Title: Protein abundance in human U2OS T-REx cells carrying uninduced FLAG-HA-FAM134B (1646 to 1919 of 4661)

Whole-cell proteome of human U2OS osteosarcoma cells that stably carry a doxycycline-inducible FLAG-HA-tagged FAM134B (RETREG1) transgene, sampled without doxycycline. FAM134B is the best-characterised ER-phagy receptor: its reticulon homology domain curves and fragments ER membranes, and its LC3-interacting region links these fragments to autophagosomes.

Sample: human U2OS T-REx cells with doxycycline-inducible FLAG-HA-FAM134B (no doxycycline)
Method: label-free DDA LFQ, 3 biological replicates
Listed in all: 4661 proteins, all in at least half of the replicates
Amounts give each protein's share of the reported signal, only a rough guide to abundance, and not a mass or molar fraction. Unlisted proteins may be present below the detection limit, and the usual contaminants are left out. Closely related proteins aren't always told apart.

Cleavage stimulation factor subunit 1 (CSTF1): 59 ppm; RNA-binding protein FXR1 (FXR1): 59 ppm; Signal peptidase complex subunit 3 (SPCS3): 59 ppm; Delta(24)-sterol reductase (DHCR24): 59 ppm; CTTNBP2 N-terminal-like protein (CTTNBP2NL): 59 ppm; Long-chain-fatty-acid--CoA ligase 4 (ACSL4): 58 ppm; Exportin-T (XPOT): 58 ppm; Protein pelota homolog (PELO): 58 ppm; ADP-ribosylhydrolase ARH3 (ADPRS): 58 ppm; Creatine kinase U-type, mitochondrial (CKMT1A): 58 ppm; Peflin (PEF1): 58 ppm; Tripeptidyl-peptidase 1 (TPP1): 58 ppm; Transmembrane 9 superfamily member 3 (TM9SF3): 58 ppm; Large ribosomal subunit protein uL3m (MRPL3): 57 ppm; Malectin (MLEC): 57 ppm; CXXC motif containing zinc binding protein (CZIB): 57 ppm; Ribosome quality control complex subunit NEMF (NEMF): 57 ppm; Methylcrotonoyl-CoA carboxylase beta chain, mitochondrial (MCCC2): 57 ppm; COMM domain-containing protein 9 (COMMD9): 57 ppm; Small ribosomal subunit protein uS2m (MRPS2): 57 ppm; Inverted formin-2 (INF2): 57 ppm; Prenylcysteine oxidase 1 (PCYOX1): 57 ppm; Ribonucleoside-diphosphate reductase subunit M2 B (RRM2B): 57 ppm; Calponin-1 (CNN1): 57 ppm; Serine hydroxymethyltransferase, cytosolic (SHMT1): 57 ppm; Procollagen-lysine,2-oxoglutarate 5-dioxygenase 2 (PLOD2): 57 ppm; Enolase-phosphatase E1 (ENOPH1): 57 ppm; Cytosolic Fe-S cluster assembly factor NUBP2 (NUBP2): 57 ppm; Afadin (AFDN): 57 ppm; DnaJ homolog subfamily C member 13 (DNAJC13): 57 ppm.
N-terminal kinase-like protein (SCYL1): 57 ppm; Ubiquitin conjugation factor E4 B (UBE4B): 56 ppm; Phosphoacetylglucosamine mutase (PGM3): 56 ppm; D-aminoacyl-tRNA deacylase 1 (DTD1): 56 ppm; Peptidyl-prolyl cis-trans isomerase NIMA-interacting 1 (PIN1): 56 ppm; Transcriptional regulator QRICH1 (QRICH1): 56 ppm; FACT complex subunit SSRP1 (SSRP1): 56 ppm; Splicing factor 3B subunit 5 (SF3B5): 56 ppm; Carboxypeptidase A4 (CPA4): 56 ppm; Endoribonuclease LACTB2 (LACTB2): 56 ppm; Probable ATP-dependent RNA helicase DDX17 (DDX17): 56 ppm; FACT complex subunit SPT16 (SUPT16H): 55 ppm; Nuclear pore complex protein Nup85 (NUP85): 55 ppm; NudC domain-containing protein 1 (NUDCD1): 55 ppm; Integrin alpha-6 (ITGA6): 55 ppm; Heterogeneous nuclear ribonucleoprotein A3 (HNRNPA3): 55 ppm; Protein NOXP20 (FAM114A1): 55 ppm; Golgi phosphoprotein 3 (GOLPH3): 55 ppm; Ribosomal RNA small subunit methyltransferase NEP1 (EMG1): 55 ppm; Thiosulfate sulfurtransferase (TST): 55 ppm; Synaptosomal-associated protein 29 (SNAP29): 55 ppm; Small kinetochore-associated protein (KNSTRN): 55 ppm; Titin (TTN): 55 ppm; Plexin-A1 (PLXNA1): 55 ppm; Aspartyl/asparaginyl beta-hydroxylase (ASPH): 54 ppm; Cysteine-rich protein 2 (CRIP2): 54 ppm; Peptidyl-prolyl cis-trans isomerase FKBP8 (FKBP8): 54 ppm; Mismatch repair endonuclease PMS2 (PMS2): 54 ppm; Inhibitor of nuclear factor kappa-B kinase-interacting protein (IKBIP): 54 ppm; Transmembrane emp24 domain-containing protein 9 (TMED9): 54 ppm.
Saccharopine dehydrogenase-like oxidoreductase (SCCPDH): 54 ppm; Large ribosomal subunit protein eL37 (RPL37): 54 ppm; Small ribosomal subunit protein mS35 (MRPS35): 54 ppm; Haloacid dehalogenase-like hydrolase domain-containing 5 (HDHD5): 54 ppm; Negative elongation factor A (NELFA): 53 ppm; Protein LSM12 (LSM12): 53 ppm; RNA polymerase II subunit A C-terminal domain phosphatase (CTDP1): 53 ppm; Acyl carrier protein, mitochondrial (NDUFAB1): 53 ppm; Protein ecdysoneless homolog (ECD): 53 ppm; Negative elongation factor E (NELFE): 53 ppm; Exocyst complex component 1 (EXOC1): 53 ppm; Heat shock protein beta-8 (HSPB8): 53 ppm; PHD finger-like domain-containing protein 5A (PHF5A): 52 ppm; Dihydropyrimidinase-related protein 1 (CRMP1): 52 ppm; Ubiquitin carboxyl-terminal hydrolase 19 (USP19): 52 ppm; DNA replication complex GINS protein PSF3 (GINS3): 52 ppm; Insulin-like growth factor 2 mRNA-binding protein 2 (IGF2BP2): 52 ppm; HCLS1-binding protein 3 (HS1BP3): 52 ppm; Glutathione peroxidase 1 (GPX1): 52 ppm; V-type proton ATPase subunit G 1 (ATP6V1G1): 52 ppm; TNF receptor-associated factor 2 (TRAF2): 52 ppm; Basigin (BSG): 52 ppm; Guanidinoacetate N-methyltransferase (GAMT): 52 ppm; Beta-centractin (ACTR1B): 52 ppm; F-box/LRR-repeat protein 18 (FBXL18): 52 ppm; Testis-specific Y-encoded-like protein 5 (TSPYL5): 52 ppm; AP-1 complex subunit mu-1 (AP1M1): 52 ppm; Prostaglandin reductase 1 (PTGR1): 52 ppm; BUB3-interacting and GLEBS motif-containing protein ZNF207 (ZNF207): 52 ppm; 2',5'-phosphodiesterase 12 (PDE12): 52 ppm.
Ubiquitin-like modifier-activating enzyme 5 (UBA5): 52 ppm; 40S ribosomal protein S15a (H3BN98): 52 ppm; Proteasome subunit beta type-8 (PSMB8): 51 ppm; Phosphatidylinositol 5-phosphate 4-kinase type-2 gamma (PIP4K2C): 51 ppm; tRNA (adenine(58)-N(1))-methyltransferase non-catalytic subunit TRM6 (TRMT6): 51 ppm; Serine/arginine-rich splicing factor 11 (SRSF11): 51 ppm; Protein SAAL1 (SAAL1): 51 ppm; Rho-related GTP-binding protein RhoG (RHOG): 51 ppm; AP-3 complex subunit delta-1 (AP3D1): 51 ppm; tRNA N6-adenosine threonylcarbamoyltransferase (OSGEP): 51 ppm; Cell division cycle 5-like protein (CDC5L): 51 ppm; Prefoldin subunit 4 (PFDN4): 51 ppm; Superkiller complex protein 8 (SKIC8): 51 ppm; DNA-directed RNA polymerases I, II, and III subunit RPABC1 (POLR2E): 51 ppm; FAS-associated factor 1 (FAF1): 51 ppm; Ethylmalonyl-CoA decarboxylase (ECHDC1): 51 ppm; Large ribosomal subunit protein uL29m (MRPL47): 51 ppm; Nuclear pore complex protein Nup98-Nup96 (NUP98): 51 ppm; Membrane-associated progesterone receptor component 2 (PGRMC2): 51 ppm; Lysine-specific demethylase 3B (KDM3B): 50 ppm; TRPM8 channel-associated factor 1 (TCAF1): 50 ppm; Adapter molecule crk (CRK): 50 ppm; Reticulon-3 (RTN3): 50 ppm; WD repeat-containing protein 70 (WDR70): 50 ppm; Muscleblind-like protein 1 (MBNL1): 50 ppm; COP9 signalosome complex subunit 7a (COPS7A): 50 ppm; Oxysterol-binding protein-related protein 9 (OSBPL9): 50 ppm; Hyaluronan mediated motility receptor (HMMR): 50 ppm; TIR domain-containing adapter molecule 2 (TICAM2/TMED7): 50 ppm; Ankyrin repeat domain-containing protein 17 (ANKRD17): 50 ppm.
Translocation protein SEC63 homolog (SEC63): 50 ppm; Centrosomal protein 43 (CEP43): 50 ppm; Nitric oxide synthase-interacting protein (NOSIP): 50 ppm; Emerin (EMD): 50 ppm; PCI domain-containing protein 2 (PCID2): 50 ppm; Kinesin-like protein KIF23 (KIF23): 50 ppm; PDZ and LIM domain protein 1 (PDLIM1): 49 ppm; Endophilin-B1 (SH3GLB1): 49 ppm; Polymerase delta-interacting protein 2 (POLDIP2): 49 ppm; Alpha-parvin (PARVA): 49 ppm; Quinone oxidoreductase-like protein 1 (CRYZL1): 49 ppm; RNA polymerase-associated protein RTF1 homolog (RTF1): 49 ppm; Myeloid leukemia factor 2 (MLF2): 49 ppm; BH3-interacting domain death agonist (BID): 49 ppm; Protein HTATIP2 (HTATIP2): 49 ppm; Large ribosomal subunit protein mL45 (MRPL45): 49 ppm; PALM2-AKAP2 fusion protein (PALM2AKAP2): 49 ppm; Adenylate kinase isoenzyme 6 (AK6): 49 ppm; Target of Myb1 membrane trafficking protein (TOM1): 49 ppm; Microtubule-associated protein 1 light chain 3 beta (MAP1LC3B/MAP1LC3B2): 49 ppm; Nucleobindin-1 (NUCB1): 49 ppm; Phosphoribosyl pyrophosphate synthase-associated protein 1 (PRPSAP1): 49 ppm; SHC-transforming protein 1 (SHC1): 49 ppm; Methionine aminopeptidase 2 (METAP2): 49 ppm; Ras-related protein Rab-13 (RAB13): 49 ppm; Glycerol-3-phosphate phosphatase (PGP): 48 ppm; Cell surface glycoprotein MUC18 (MCAM): 48 ppm; Adapter SH3BGRL (SH3BGRL): 48 ppm; Cystathionine beta-synthase (CBS): 48 ppm; Protein phosphatase 1A (PPM1A): 48 ppm.
NADH dehydrogenase [ubiquinone] iron-sulfur protein 3, mitochondrial (NDUFS3): 48 ppm; MAP7 domain-containing protein 1 (MAP7D1): 48 ppm; Pyruvate dehydrogenase protein X component, mitochondrial (PDHX): 48 ppm; Paraspeckle component 1 (PSPC1): 48 ppm; F-box only protein 22 (FBXO22): 48 ppm; Leucine-rich repeat-containing protein 47 (LRRC47): 48 ppm; Protein BRICK1 (BRK1): 48 ppm; AP-3 complex subunit mu-1 (AP3M1): 48 ppm; GMP reductase 2 (GMPR2): 48 ppm; FH1/FH2 domain-containing protein 1 (FHOD1): 48 ppm; Lamin-B2 (LMNB2): 48 ppm; Phosphatidylinositol 5-phosphate 4-kinase type-2 alpha (PIP4K2A): 48 ppm; Small ribosomal subunit protein mS26 (MRPS26): 47 ppm; Serine/threonine-protein kinase WNK1 (WNK1): 47 ppm; Zinc finger CCCH-type antiviral protein 1 (ZC3HAV1): 47 ppm; Synaptosomal-associated protein 23 (SNAP23): 47 ppm; Erlin-2 (ERLIN2): 47 ppm; DnaJ homolog subfamily C member 10 (DNAJC10): 47 ppm; Threonylcarbamoyl-AMP synthase (YRDC): 47 ppm; WD40 repeat-containing protein SMU1 (SMU1): 47 ppm; COMM domain-containing protein 1 (COMMD1): 47 ppm; Protein LZIC (LZIC): 47 ppm; HIG1 domain family member 1A, mitochondrial (HIGD1A): 47 ppm; Dr1-associated corepressor (DRAP1): 47 ppm; Vacuolar protein sorting-associated protein 28 homolog (VPS28): 47 ppm; tRNA-dihydrouridine(20) synthase [NAD(P)+]-like (DUS2): 47 ppm; NADH dehydrogenase [ubiquinone] 1 alpha subcomplex subunit 9, mitochondrial (NDUFA9): 47 ppm; Cytochrome b-c1 complex subunit 6, mitochondrial (UQCRH/UQCRHL): 47 ppm; ADP-ribose pyrophosphatase, mitochondrial (NUDT9): 47 ppm; F-box-like/WD repeat-containing protein TBL1XR1 (TBL1XR1): 46 ppm.
Regulation of nuclear pre-mRNA domain-containing protein 1B (RPRD1B): 46 ppm; DCN1-like protein 1 (DCUN1D1): 46 ppm; Rab11 family-interacting protein 1 (RAB11FIP1): 46 ppm; Carbonic anhydrase 2 (CA2): 46 ppm; DNA topoisomerase 1 (TOP1): 46 ppm; NHP2-like protein 1 (SNU13): 46 ppm; Multifunctional procollagen lysine hydroxylase and glycosyltransferase LH3 (PLOD3): 46 ppm; Clathrin light chain B (CLTB): 46 ppm; Methionine aminopeptidase 1 (METAP1): 46 ppm; Nucleolysin TIAR (TIAL1): 46 ppm; Pumilio homolog 1 (PUM1): 46 ppm; Cytochrome b-c1 complex subunit 7 (UQCRB): 46 ppm; Kinetochore protein Spc25 (SPC25): 46 ppm; SAP domain-containing ribonucleoprotein (SARNP): 46 ppm; Nucleoporin p54 (NUP54): 46 ppm; Acireductone dioxygenase (ADI1): 46 ppm; Pre-mRNA-splicing factor ATP-dependent RNA helicase PRP16 (DHX38): 46 ppm; Spliceosome-associated protein CWC27 homolog (CWC27): 46 ppm; Probable E3 ubiquitin-protein ligase IRF2BPL (IRF2BPL): 46 ppm; U6 snRNA-associated Sm-like protein LSm1 (LSM1): 46 ppm; Large ribosomal subunit protein bL17m (MRPL17): 46 ppm; Peroxisomal biogenesis factor 19 (PEX19): 46 ppm; mRNA decay activator protein ZFP36L1 (ZFP36L1): 46 ppm; Nuclear pore glycoprotein p62 (NUP62): 46 ppm; Gamma-tubulin complex component 2 (TUBGCP2): 46 ppm; Protein lin-7 homolog C (LIN7C): 46 ppm; Vacuolar protein sorting-associated protein 45 (VPS45): 46 ppm; Ras-related protein Ral-A (RALA): 46 ppm; NudC domain-containing protein 3 (NUDCD3): 46 ppm; Phosphorylated adapter RNA export protein (PHAX): 46 ppm.
Mitochondrial glutamate carrier 1 (SLC25A22): 45 ppm; Gamma-aminobutyric acid receptor-associated protein-like 2 (GABARAPL2): 45 ppm; Mannose-1-phosphate guanylyltransferase regulatory subunit alpha (GMPPA): 45 ppm; Tether containing UBX domain for GLUT4 (ASPSCR1): 45 ppm; CD151 antigen (CD151): 45 ppm; Synapse-associated protein 1 (SYAP1): 45 ppm; Large ribosomal subunit protein bL28m (MRPL28): 45 ppm; DnaJ homolog subfamily C member 2 (DNAJC2): 45 ppm; Cullin-5 (CUL5): 45 ppm; SPARC (SPARC): 45 ppm; Succinate--CoA ligase [ADP-forming] subunit beta, mitochondrial (SUCLA2): 45 ppm; Tumor susceptibility gene 101 protein (TSG101): 45 ppm; Dolichyl-diphosphooligosaccharide--protein glycosyltransferase subunit STT3A (STT3A): 45 ppm; Small ribosomal subunit protein mS40 (MRPS18B): 45 ppm; Metal cation symporter ZIP14 (SLC39A14): 45 ppm; Proteasome assembly chaperone 2 (PSMG2): 45 ppm; Glycogen synthase kinase-3 beta (GSK3B): 45 ppm; Rab3 GTPase-activating protein non-catalytic subunit (RAB3GAP2): 45 ppm; Phospholipid hydroperoxide glutathione peroxidase GPX4 (GPX4): 45 ppm; Clathrin interactor 1 (CLINT1): 45 ppm; Adipose-secreted signaling protein (ADISSP): 45 ppm; Golgi resident protein GCP60 (ACBD3): 45 ppm; Mitochondrial Rho GTPase 2 (RHOT2): 45 ppm; Mitochondrial import inner membrane translocase subunit Tim13 (TIMM13): 45 ppm; Integrin alpha-5 (ITGA5): 45 ppm; Macrophage-capping protein (CAPG): 44 ppm; Formin-like protein 1 (FMNL1): 44 ppm; DNA-directed RNA polymerase II subunit RPB3 (POLR2C): 44 ppm; KH domain-containing RNA-binding protein QKI (QKI): 44 ppm; Nuclear factor NF-kappa-B p105 subunit (NFKB1): 44 ppm.
SWI/SNF-related matrix-associated actin-dependent regulator of chromatin subfamily A containing DEAD/H box 1 (SMARCAD1): 44 ppm; GTP:AMP phosphotransferase AK3, mitochondrial (AK3): 44 ppm; BOS complex subunit NCLN (NCLN): 44 ppm; Negative elongation factor C/D (NELFCD): 44 ppm; LIM domain and actin-binding protein 1 (LIMA1): 44 ppm; U6 snRNA-associated Sm-like protein LSm3 (LSM3): 44 ppm; Thyroid hormone receptor-associated protein 3 (THRAP3): 44 ppm; Kinesin-like protein KIFC1 (KIFC1): 44 ppm; Intraflagellar transport protein 25 homolog (IFT25): 44 ppm; PITH domain-containing protein 1 (PITHD1): 44 ppm; Nuclear pore complex protein Nup88 (NUP88): 44 ppm; E3 ubiquitin-protein ligase BRE1B (RNF40): 44 ppm; Ubiquitin carboxyl-terminal hydrolase 9X (USP9X): 44 ppm; Dehydrogenase/reductase SDR family member 7 (DHRS7): 44 ppm; RNA-binding protein 26 (RBM26): 44 ppm; MAP kinase-activated protein kinase 3 (MAPKAPK3): 44 ppm; Intermembrane lipid transfer protein VPS13C (VPS13C): 44 ppm; Aminoacylase-1 (ACY1): 44 ppm; Apoptosis regulator BAX (BAX): 44 ppm; Plasma membrane calcium-transporting ATPase 1 (ATP2B1): 44 ppm; Nucleoplasmin-3 (NPM3): 44 ppm; Guanine nucleotide-binding protein G(I)/G(S)/G(T) subunit beta-1 (GNB1): 44 ppm; DDB1- and CUL4-associated factor 1 (DCAF1): 44 ppm; ATPase family AAA domain-containing protein 3A (ATAD3A): 44 ppm; Phosphoserine phosphatase (PSPH): 43 ppm; Microtubule-associated protein 1S (MAP1S): 43 ppm; Diphthine methyl ester synthase (DPH5): 43 ppm; ATP-binding cassette sub-family F member 3 (ABCF3): 43 ppm; Cyclin-H (CCNH): 43 ppm; Tumor protein D52 (TPD52): 43 ppm.
Phosphomevalonate kinase (PMVK): 43 ppm; Tetratricopeptide repeat protein 9C (TTC9C): 43 ppm; Ubiquilin-2 (UBQLN2): 43 ppm; DnaJ homolog subfamily B member 2 (DNAJB2): 43 ppm.